Arabidopsis thaliana AUG2 – AUGMIN subunit 2 [O48767]

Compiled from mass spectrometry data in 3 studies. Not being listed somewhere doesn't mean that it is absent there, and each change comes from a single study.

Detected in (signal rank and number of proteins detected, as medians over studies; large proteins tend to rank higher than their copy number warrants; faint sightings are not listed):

• whole plant	#3500 of 10000 (1 study)
• seedling	#3300 of 5800 (1 study)

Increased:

• Arabidopsis thaliana plants | nitrogen starvation vs control with nitrogen, in atg5 knockout | 1.7× (n=4)